Protein content of a decellularised polycaprolactone fibre-reinforced biotube vascular graft from rat [1-397 of 1591]

Biotubes are tubular tissues that the body grows around an implanted mould as a foreign-body capsule. Here the mould was a polycaprolactone fibre skeleton implanted in rats, and the resulting tissue was decellularised to leave an extracellular-matrix scaffold intended as a small-diameter vascular graft. Proteins were identified by label-free mass spectrometry and ranked by spectral counts, which tend to favour large proteins.

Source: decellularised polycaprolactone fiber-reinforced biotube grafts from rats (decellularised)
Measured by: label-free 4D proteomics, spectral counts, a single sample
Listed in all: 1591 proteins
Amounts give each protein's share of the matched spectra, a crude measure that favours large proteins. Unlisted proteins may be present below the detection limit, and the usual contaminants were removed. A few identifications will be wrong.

Col6a3 (Collagen alpha-3(VI) chain): 2.1%; Fbn1 (Fibrillin-1): 2.1%; Myh9 (Myosin-9): 1.6%; Col1a1 (Collagen alpha-1(I) chain): 1.3%; Col6a1 (Collagen alpha-1(VI) chain): 1.2%; Col6a2 (Collagen alpha-2(VI) chain): 1.1%; Plec (Plectin): 1%; Fn1 (Fibronectin): 0.99%; Col14a1 (Collagen alpha-1(XIV) chain): 0.93%; Col1a2 (Collagen alpha-2(I) chain): 0.87%; Anxa2 (Annexin A2): 0.79%; H4c2 (Histone H4): 0.73%.
Postn (Periostin): 0.66%; Lmna (Prelamin-A/C): 0.65%; Hspg2 (Heparan sulfate proteoglycan 2): 0.64%; Myof (Myoferlin): 0.61%; Sptan1 (Spectrin alpha chain, non-erythrocytic 1): 0.58%; Acta2 (Actin, aortic smooth muscle): 0.54%; Ahnak (AHNAK nucleoprotein): 0.54%; Flna (Filamin A): 0.54%; Dync1h1 (Cytoplasmic dynein 1 heavy chain 1): 0.47%; Myh10 (Myosin-10): 0.45%; Vim (Vimentin): 0.44%; Fga (Fibrinogen alpha chain): 0.41%.
Cltc (Clathrin heavy chain 1): 0.39%; Sptbn1 (Spectrin beta chain): 0.38%; Epx (Eosinophil peroxidase): 0.37%; Bgn (Biglycan): 0.37%; Anxa6 (Annexin A6): 0.37%; Fgb (Fibrinogen beta chain): 0.36%; Col6a5 (Collagen alpha-5(VI) chain): 0.35%; Atp1a1 (Sodium/potassium-transporting ATPase subunit alpha-1): 0.35%; Mrc1 (Macrophage mannose receptor 1): 0.33%; Tubb5 (Tubulin beta-5 chain): 0.32%; Actb (Actin, cytoplasmic 1): 0.32%; Q00715 (Histone H2B type 1): 0.32%.
Fgg (Fibrinogen gamma chain): 0.3%; Enpp3 (Ectonucleotide pyrophosphatase/phosphodiesterase family member 3): 0.3%; Itgb2 (Integrin beta): 0.29%; Lrp1 (Prolow-density lipoprotein receptor-related protein 1): 0.29%; Itgam (Integrin subunit alpha D): 0.29%; Anpep (Aminopeptidase N): 0.28%; Tnxb (Tenascin XB): 0.28%; Tnc (Tenascin): 0.28%; Fbn2 (Fibrillin-2): 0.26%; Dpt (Dermatopontin (Predicted), isoform CRA_a): 0.25%; Tln1 (Talin 1): 0.25%; Iqgap1 (IQ motif containing GTPase activating protein 1): 0.24%.
Lamb2 (Laminin subunit beta-2): 0.24%; Tuba1a (Tubulin alpha-1A chain): 0.24%; Hbb (Hemoglobin subunit beta-1): 0.24%; H2ax (Histone H2A): 0.24%; Slc25a5 (ADP/ATP translocase 2): 0.23%; Hba1 (Hemoglobin subunit alpha-1/2): 0.23%; Dcn (Decorin): 0.23%; Myh1 (Uncharacterized protein): 0.22%; Actn1 (Alpha-actinin-1): 0.21%; Nnt (proton-translocating NAD(P)(+) transhydrogenase): 0.21%; Alb (Albumin): 0.21%; Tgm2 (Protein-glutamine gamma-glutamyltransferase 2): 0.21%.
Emilin1 (Elastin microfibril interfacer 1): 0.2%; Ckap4 (Cytoskeleton-associated protein 4): 0.2%; Anxa1 (Annexin A1): 0.2%; Siglec1 (Sialoadhesin): 0.19%; Atp5f1a (ATP synthase F(1) complex subunit alpha, mitochondrial): 0.19%; Tgfbi (Transforming growth factor-beta-induced protein ig-h3): 0.19%; rCG_46767 (RCG46767, isoform CRA_b): 0.19%; Prelp (Prolargin): 0.18%; Hsp90ab1 (Heat shock protein HSP 90-beta): 0.18%; H1-4 (Histone H1.4): 0.18%; Plg (Plasminogen): 0.18%; Atp2a1 (Sarcoplasmic/endoplasmic reticulum calcium ATPase 1): 0.17%.
Mvp (Major vault protein): 0.17%; Myh11 (Myosin-11): 0.17%; Fbln2 (Fibulin-2): 0.17%; Lamc1 (Laminin subunit gamma-1): 0.17%; Eef1a1 (Elongation factor 1-alpha 1): 0.17%; Aspn (Asporin): 0.17%; Lama5 (Laminin subunit alpha-5): 0.17%; Copa (Coatomer subunit alpha): 0.17%; Myo1d (Unconventional myosin-Id): 0.17%; C4b (Complement component 4, gene 2): 0.17%; Atp5f1b (ATP synthase F(1) complex catalytic subunit beta, mitochondrial): 0.17%; Lum (Lumican): 0.16%.
Vdac1 (Non-selective voltage-gated ion channel VDAC1): 0.16%; Mcpt1 (Mast cell protease 1): 0.16%; Cybb (NADPH oxidase 2): 0.16%; A0ABK0LH17 (Pyruvate kinase): 0.16%; Vdac2 (Non-selective voltage-gated ion channel VDAC2): 0.16%; Gapdh (Glyceraldehyde-3-phosphate dehydrogenase): 0.15%; Anxa4 (Annexin A4): 0.15%; Rps3 (Small ribosomal subunit protein uS3): 0.15%; Hsp90b1 (Endoplasmin): 0.15%; Hspa8 (Heat shock cognate 71 kDa protein): 0.15%; Anxa11 (Annexin): 0.15%; F13a1 (Coagulation factor XIII A chain): 0.15%.
C3 (Complement C3): 0.14%; Anxa5 (Annexin A5): 0.14%; Col3a1 (Collagen alpha-1(III) chain): 0.14%; Serpinh1 (Serpin H1): 0.14%; Fasn (Fatty acid synthase): 0.14%; Aldoa (Fructose-bisphosphate aldolase A): 0.14%; Myo1c (Unconventional myosin-Ic): 0.14%; Esyt1 (Extended synaptotagmin-1): 0.14%; Msn (Moesin): 0.14%; Immt (MICOS complex subunit Mic60): 0.14%; Cfh (Complement factor H): 0.13%; Rpl4 (Large ribosomal subunit protein uL4): 0.13%.
Dysf (Dysferlin): 0.13%; Rpn1 (Dolichyl-diphosphooligosaccharide--protein glycosyltransferase subunit 1): 0.13%; Col5a2 (Collagen type V alpha 2 chain): 0.13%; Tcirg1 (V-type proton ATPase subunit a): 0.13%; Prpf8 (Pre-mRNA-processing-splicing factor 8): 0.13%; Eif4a1 (RNA helicase): 0.13%; Ap2m1 (AP-2 complex subunit mu): 0.13%; Lama4 (Laminin subunit alpha-4): 0.13%; Ogn (Mimecan): 0.13%; RT1.A1(f) (RT1.A1(F) protein): 0.13%; Nid2 (Nidogen-2): 0.13%; Stom (Stomatin): 0.13%.
Cp (Ceruloplasmin): 0.13%; Gnai2 (Guanine nucleotide-binding protein G(i) subunit alpha-2): 0.13%; Ldha (L-lactate dehydrogenase A chain): 0.12%; Flot1 (Flotillin-1): 0.12%; V5QSV9 (Galectin): 0.12%; Sdha (Succinate dehydrogenase [ubiquinone] flavoprotein subunit, mitochondrial): 0.12%; Gsn (Gelsolin): 0.12%; Des (Desmin): 0.12%; Vdac3 (Non-selective voltage-gated ion channel VDAC3): 0.12%; Col5a1 (Collagen alpha-1(V) chain): 0.12%; Rps9 (Small ribosomal subunit protein uS4): 0.12%; Mt-co2 (Cytochrome c oxidase subunit 2): 0.12%.
Ptprc (Receptor-type tyrosine-protein phosphatase C): 0.12%; Lamb1 (Laminin subunit beta-1): 0.12%; Myo18a (Unconventional myosin-XVIIIa): 0.12%; Atp6v1a (V-type proton ATPase catalytic subunit A): 0.12%; Slc4a1 (Band 3 anion transport protein): 0.12%; Flnb (Filamin B): 0.12%; Plxnb2 (Plexin-B2): 0.12%; Col6a6 (Collagen type VI alpha 6 chain): 0.12%; Rrbp1 (Ribosome-binding protein 1): 0.12%; Trpv2 (Transient receptor potential cation channel subfamily V member 2): 0.11%; Cd163 (Scavenger receptor cysteine-rich type 1 protein M130): 0.11%; Sdhb (Succinate dehydrogenase [ubiquinone] iron-sulfur subunit, mitochondrial): 0.11%.
Eef2 (Elongation factor 2): 0.11%; Ddx5 (Probable ATP-dependent RNA helicase DDX5): 0.11%; Vcp (Transitional endoplasmic reticulum ATPase): 0.11%; A1m (Alpha-1-macroglobulin): 0.11%; Ap2a2 (AP-2 complex subunit alpha-2): 0.11%; Itgb1 (Integrin beta-1): 0.11%; Ndufs1 (NADH-ubiquinone oxidoreductase 75 kDa subunit, mitochondrial): 0.11%; Atp1a3 (Sodium/potassium-transporting ATPase subunit alpha-3): 0.11%; Cd14 (Monocyte differentiation antigen CD14): 0.11%; Itgax (RCG40584, isoform CRA_b): 0.11%; Tmem43 (Transmembrane protein 43): 0.11%; Ecm1 (Extracellular matrix protein 1): 0.11%.
Myl6 (Myosin light polypeptide 6): 0.11%; Slc25a4 (ADP/ATP translocase 1): 0.11%; Vcan (Versican core protein): 0.11%; Dnajc13 (DnaJ heat shock protein family (Hsp40) member C13): 0.1%; Nedd4 (E3 ubiquitin-protein ligase NEDD4): 0.1%; Ppib (Peptidyl-prolyl cis-trans isomerase B): 0.1%; Cad (Multifunctional protein CAD): 0.1%; Pxdn (Peroxidasin): 0.1%; Rpn2 (Dolichyl-diphosphooligosaccharide--protein glycosyltransferase subunit 2): 0.1%; Tpm1 (Tropomyosin alpha-1 chain): 0.1%; Ap2b1 (AP-2 complex subunit beta): 0.1%; Rpl5 (Large ribosomal subunit protein uL18): 0.1%.
Atp2a2 (Sarcoplasmic/endoplasmic reticulum calcium ATPase 2): 0.1%; Cd36 (Platelet glycoprotein 4): 0.1%; Dpp4 (Dipeptidyl peptidase 4): 0.1%; Arf1 (ADP-ribosylation factor 1): 0.1%; Maoa (Amine oxidase [flavin-containing] A): 0.1%; Dpysl2 (Dihydropyrimidinase-related protein 2): 0.098%; Rpl10 (Large ribosomal subunit protein uL16): 0.098%; Rps4x (Small ribosomal subunit protein eS4): 0.098%; S100a10 (Protein S100-A10): 0.098%; Cox4i1 (Cytochrome c oxidase subunit 4 isoform 1, mitochondrial): 0.098%; Flnc (Filamin-C): 0.098%; Lcp1 (Lymphocyte cytosolic protein 1): 0.098%.
A1i3 (Alpha-1-inhibitor 3): 0.094%; Cand1 (Cullin-associated NEDD8-dissociated protein 1): 0.094%; Golgb1 (Golgin B1): 0.094%; Igh-6 (Igh-6 protein): 0.094%; Mpo (Myeloperoxidase): 0.094%; Snd1 (Staphylococcal nuclease domain-containing protein 1): 0.094%; Myo1e (Unconventional myosin-Ie): 0.094%; Col18a1 (Collagen alpha-1(XVIII) chain): 0.094%; Tkt (Transketolase): 0.094%; Lyn (Tyrosine-protein kinase Lyn): 0.094%; Lman1 (Protein ERGIC-53): 0.094%; Apoe (Apolipoprotein E): 0.094%.
Slc25a3 (Solute carrier family 25 member 3): 0.094%; Lmnb2 (Lamin B2): 0.094%; Stt3a (Dolichyl-diphosphooligosaccharide--protein glycosyltransferase subunit STT3A): 0.094%; Pdia3 (Protein disulfide-isomerase A3): 0.089%; Srpx (Sushi repeat-containing protein SRPX): 0.089%; Atp2b1 (Plasma membrane calcium-transporting ATPase 1): 0.089%; Ugt1a6a (UDP-glucuronosyltransferase): 0.089%; Cpa3 (Mast cell carboxypeptidase A): 0.089%; Myo1g (Myosin IG): 0.089%; Sgpl1 (Sphingosine-1-phosphate lyase 1): 0.089%; Samm50 (Sorting and assembly machinery component 50 homolog): 0.089%; Ddost (Dolichyl-diphosphooligosaccharide--protein glycosyltransferase 48 kDa subunit): 0.089%.
Rpl3 (Large ribosomal subunit protein uL3): 0.089%; Cyb5r3 (NADH-cytochrome b5 reductase 3): 0.089%; Acsl1 (Long-chain-fatty-acid--CoA ligase 1): 0.085%; Rpl7 (Large ribosomal subunit protein uL30): 0.085%; Atp6v0a1 (V-type proton ATPase 116 kDa subunit a 1): 0.085%; Ran (GTP-binding nuclear protein Ran): 0.085%; Tm9sf3 (Transmembrane 9 superfamily member): 0.085%; Rps8 (Small ribosomal subunit protein eS8): 0.085%; Vcl (Vinculin): 0.085%; Rac1 (Ras-related C3 botulinum toxin substrate 1): 0.085%; Surf4 (Surfeit locus protein 1): 0.085%; Sun2 (Similar to SUN2 (Predicted), isoform CRA_a): 0.085%.
Macroh2a1 (Core histone macro-H2A.1): 0.085%; Rab7a (Ras-related protein Rab-7a): 0.085%; Cav1 (Caveolin-1): 0.085%; Sfxn3 (Sideroflexin-3): 0.085%; Actn4 (Alpha-actinin-4): 0.085%; Idh2 (Isocitrate dehydrogenase [NADP], mitochondrial): 0.085%; Copb1 (Coatomer subunit beta): 0.08%; Emc1 (ER membrane protein complex subunit 1): 0.08%; Rps3a (Small ribosomal subunit protein eS1): 0.08%; Rap1b (Ras-related protein Rap-1b): 0.08%; Serpinf1 (Alpha-2 antiplasmin): 0.08%; Rps6 (Small ribosomal subunit protein eS6): 0.08%.
Vps13c (Vacuolar protein sorting 13 homolog C): 0.08%; Lrrc59 (Leucine-rich repeat-containing protein 59): 0.08%; Apoh (Beta-2-glycoprotein 1): 0.08%; Fap (Fibroblast activation protein): 0.08%; Cd44 (CD44 antigen): 0.08%; Rpl7a (Large ribosomal subunit protein eL8): 0.08%; Cox5b (Cytochrome c oxidase subunit 5B, mitochondrial): 0.076%; Rpl23 (Large ribosomal subunit protein uL14): 0.076%; Tmed10 (Transmembrane emp24 domain-containing protein 10): 0.076%; Vat1 (Synaptic vesicle membrane protein VAT-1 homolog): 0.076%; Lman2 (Lman2 protein): 0.076%; Tinagl1 (Tubulointerstitial nephritis antigen-like): 0.076%.
Pdia6 (Protein disulfide-isomerase A6): 0.076%; Atp5pd (ATP synthase peripheral stalk subunit d, mitochondrial): 0.076%; Atp5pb (ATP synthase peripheral stalk subunit b, mitochondrial): 0.076%; Erlin2 (Erlin-2): 0.076%; Actr3 (Actin-related protein 3): 0.076%; Hk3 (Hexokinase-3): 0.076%; Hadha (Trifunctional enzyme subunit alpha, mitochondrial): 0.076%; Eif3a (Eukaryotic translation initiation factor 3 subunit A): 0.076%; Glud1 (Glutamate dehydrogenase 1, mitochondrial): 0.076%; P4hb (Protein disulfide-isomerase): 0.076%; Ndufv1 (NADH dehydrogenase [ubiquinone] flavoprotein 1, mitochondrial): 0.076%; Ptgfrn (Prostaglandin F2 receptor negative regulator): 0.076%.
Ehd2 (EH domain-containing protein 2): 0.076%; Fermt3 (FERM domain containing kindlin 3): 0.076%; Phb2 (Prohibitin-2): 0.076%; Mmp12 (Macrophage metalloelastase): 0.076%; Snrnp200 (U5 small nuclear ribonucleoprotein 200 kDa helicase): 0.076%; Igf2r (Cation-independent mannose-6-phosphate receptor): 0.076%; Man2a1 (Alpha-mannosidase 2): 0.071%; Aoc3 (Amine oxidase [copper-containing] 3): 0.071%; Hnrnpm (Heterogeneous nuclear ribonucleoprotein M): 0.071%; Vps35 (Vacuolar protein sorting-associated protein 35): 0.071%; Rpl18a (Large ribosomal subunit protein eL20): 0.071%; Atp5f1c (ATP synthase F(1) complex subunit gamma, mitochondrial): 0.071%.
Clec10a (C-type lectin domain family 10 member A): 0.071%; Tns1 (Tensin 1): 0.071%; Actn3 (Actinin alpha 3, isoform CRA_a): 0.071%; Mybpc2 (Myosin-binding protein C, fast-type): 0.071%; Tmed9 (Transmembrane emp24 domain-containing protein 9): 0.071%; Kctd12 (Potassium channel tetramerization domain containing 12): 0.071%; Itga5 (Integrin subunit alpha 5): 0.071%; Prg2 (Bone marrow proteoglycan): 0.071%; Atp6v1b2 (V-type proton ATPase subunit B, brain isoform): 0.071%; LOC367586 (LOC367586 protein): 0.071%; Atp1b3 (Sodium/potassium-transporting ATPase subunit beta-3): 0.071%; Prdx1 (Peroxiredoxin-1): 0.071%.
Atp1b1 (Sodium/potassium-transporting ATPase subunit beta-1): 0.071%; Eprs1 (Bifunctional glutamate/proline--tRNA ligase): 0.071%; Col4a2 (Collagen type IV alpha 2 chain): 0.071%; Rps2 (Small ribosomal subunit protein uS5): 0.071%; 0 beta-2 globin (0 beta-2 globin): 0.071%; Ltbp1 (Latent-transforming growth factor beta-binding protein 1): 0.071%; Gdi2 (Rab GDP dissociation inhibitor beta): 0.067%; Pygm (Glycogen phosphorylase, muscle form): 0.067%; Pabpc1 (Polyadenylate-binding protein 1): 0.067%; Uso1 (General vesicular transport factor p115): 0.067%; Flot2 (Flotillin-2): 0.067%; C4bpa (C4b-binding protein alpha chain): 0.067%.
Mx1 (Interferon-induced GTP-binding protein Mx1): 0.067%; Pfn1 (Profilin-1): 0.067%; Aebp1 (Adipocyte enhancer-binding protein 1): 0.067%; Rlc-a (Myosin regulatory light chain RLC-A): 0.067%; Rps27a (Ubiquitin-ribosomal protein eS31 fusion protein): 0.067%; Tm9sf2 (Transmembrane 9 superfamily member 2): 0.067%; Rps15a (Small ribosomal subunit protein uS8): 0.067%; Cr1l (Complement component receptor 1-like protein): 0.067%; Rpl6 (Large ribosomal subunit protein eL6): 0.067%; Itih1 (Inter-alpha-trypsin inhibitor heavy chain H1): 0.067%; Bcap31 (B-cell receptor-associated protein): 0.067%; Col15a1 (Collagen alpha-1(XV) chain): 0.067%.
Esyt2 (Extended synaptotagmin 2): 0.067%; Cspg4 (Chondroitin sulfate proteoglycan 4): 0.067%; Ikbip (Inhibitor of nuclear factor kappa-B kinase-interacting protein): 0.067%; Sfpq (Splicing factor proline and glutamine rich): 0.062%; Cd47 (Leukocyte surface antigen CD47): 0.062%; Ermp1 (Endoplasmic reticulum metallopeptidase 1): 0.062%; Emilin2 (EMILIN-2): 0.062%; Ddx3x (RNA helicase): 0.062%; Slc25a12 (Electrogenic aspartate/glutamate antiporter SLC25A12, mitochondrial): 0.062%; Ap3d1 (AP-3 complex subunit delta-1): 0.062%; Atp13a1 (Endoplasmic reticulum transmembrane helix translocase): 0.062%; Itga6 (Integrin subunit alpha 6): 0.062%.
Nup205 (Nucleoporin 205): 0.062%; Tpm4 (Tropomyosin alpha-4 chain): 0.062%; Mtch2 (Mitochondrial carrier 2): 0.062%; Spcs2 (Signal peptidase complex subunit 2): 0.062%; Sorcs2 (Sortilin-related VPS10 domain containing receptor 2): 0.062%; LOC120096281 (Heterogeneous nuclear ribonucleoprotein A3-like): 0.062%; Rab8a (Ras-related protein Rab-8A): 0.062%; Phb1 (Prohibitin 1): 0.062%; Rps13 (Small ribosomal subunit protein uS15): 0.062%; Rps16 (Small ribosomal subunit protein uS9): 0.062%; Ano6 (Anoctamin): 0.062%; Rpl13 (Large ribosomal subunit protein eL13): 0.062%.
Sf3b1 (Splicing factor 3B subunit 1): 0.062%; Tf (Serotransferrin): 0.062%; Plin1 (Perilipin-1): 0.062%; Canx (Calnexin): 0.062%; Ncam1 (Neural cell adhesion molecule 1): 0.062%; Gnb2 (Guanine nucleotide-binding protein G(I)/G(S)/G(T) subunit beta-2): 0.062%; Slc25a24 (Mitochondrial adenyl nucleotide antiporter SLC25A24): 0.062%; Zmpste24 (CAAX prenyl protease): 0.062%; Fscn1 (Fascin): 0.062%; Itga1 (Integrin alpha-1): 0.062%; Ilk (Scaffold protein ILK): 0.062%; Dnm2 (Dynamin-2): 0.062%.
Rack1 (Small ribosomal subunit protein RACK1): 0.062%; Hsp90aa1 (Heat shock protein HSP 90-alpha): 0.058%; Mfap5 (Microfibril associated protein 5): 0.058%; Ppia (Peptidyl-prolyl cis-trans isomerase A): 0.058%; Rpl17 (Large ribosomal subunit protein uL22): 0.058%; Col5a3 (Alpha 4 type V collagen): 0.058%; Hsd17b11 (Estradiol 17-beta-dehydrogenase 11): 0.058%; Atl3 (Atlastin-3): 0.058%; Icam1 (Intercellular adhesion molecule 1): 0.058%; Rab2a (Ras-related protein Rab-2A): 0.058%; Ndufs2 (NADH dehydrogenase [ubiquinone] iron-sulfur protein 2, mitochondrial): 0.058%; Eif3b (Eukaryotic translation initiation factor 3 subunit B): 0.058%.
Pnp (Purine nucleoside phosphorylase): 0.058%; Pgd (6-phosphogluconate dehydrogenase, decarboxylating): 0.058%; Rpl8 (Large ribosomal subunit protein uL2): 0.058%; Copg1 (Coatomer subunit gamma-1): 0.058%; Myo1b (Unconventional myosin-Ib): 0.058%; Rpsa (Small ribosomal subunit protein uS2): 0.058%; Nt5e (5'-nucleotidase): 0.058%; Cpne3 (Copine 3): 0.058%; Colec12 (Collectin-12): 0.058%; Tpm3 (Tropomyosin alpha-3 chain): 0.058%; Aco2 (Aconitate hydratase, mitochondrial): 0.058%; Rab5c (small monomeric GTPase): 0.058%.
Vwa5a (von Willebrand factor A domain-containing protein 5A): 0.058%; Cyfip1 (Cytoplasmic FMR1-interacting protein): 0.058%; Hnrnpa2b1 (Heterogeneous nuclear ribonucleoproteins A2/B1): 0.058%; Alox5 (Polyunsaturated fatty acid 5-lipoxygenase): 0.058%; Mnda (Interferon activated gene 204): 0.058%; Arl8b (ADP-ribosylation factor-like protein 8B): 0.058%; Eif3l (Eukaryotic translation initiation factor 3 subunit L): 0.058%; Ralb (Ras-related protein Ral-B): 0.058%; Ogdh (2-oxoglutarate dehydrogenase complex component E1): 0.058%; Rps24 (Small ribosomal subunit protein eS24): 0.058%; Washc5 (WASH complex subunit 5): 0.058%; Dock2 (Dedicator of cytokinesis 2): 0.058%.
Itgav (Integrin subunit alpha V): 0.058%; Mogs (Mannosyl-oligosaccharide glucosidase): 0.058%; Cnp (2',3'-cyclic-nucleotide 3'-phosphodiesterase): 0.058%; Sacm1l (Phosphatidylinositol-3-phosphatase SAC1): 0.058%; Olfml3 (Olfactomedin-like protein 3): 0.058%; Tubb6 (Tubulin beta chain): 0.058%; Gpx3 (Glutathione peroxidase 3): 0.058%; Top2b (DNA topoisomerase 2): 0.058%; Got2 (Aspartate aminotransferase, mitochondrial): 0.058%; Kpnb1 (Importin subunit beta-1): 0.058%; Hnrnpk (Heterogeneous nuclear ribonucleoprotein K): 0.058%; Ipo5 (Importin 5): 0.058%.
Ehd4 (EH-domain containing 4): 0.054%; Pi4k2a (Phosphatidylinositol 4-kinase type 2-alpha): 0.054%; Myo5a (Unconventional myosin-Va): 0.054%; Cpt1a (Carnitine O-palmitoyltransferase 1, liver isoform): 0.054%; Tnn (Tenascin-N): 0.054%; Rps11 (Small ribosomal subunit protein uS17): 0.054%; Rpl13a (Large ribosomal subunit protein uL13): 0.054%; Mtch1 (Mitochondrial carrier homolog 1): 0.054%; Ywhaz (14-3-3 protein zeta/delta): 0.054%; Rpl18 (Large ribosomal subunit protein eL18): 0.054%; Hdlbp (Vigilin): 0.054%; Ephx1 (Epoxide hydrolase 1): 0.054%.
Ahnak2 (AHNAK nucleoprotein 2): 0.054%.

Extracellular matrix dominates the top of the list: collagens VI, I and XIV, fibrillin-1, fibronectin, periostin, perlecan (Hspg2) and biglycan, consistent with a fibrous capsule. Histones, lamin A/C, non-muscle myosin-9 and plectin are also prominent, so decellularisation left substantial cellular and nuclear remnants. Macrophage and leukocyte proteins (mannose receptor Mrc1, integrins Itgb2 and Itgam, eosinophil peroxidase) and fibrinogen chains reflect the inflammatory, blood-exposed origin of an implant capsule. Values are each protein's share of the total spectra from a single sample, not absolute amounts.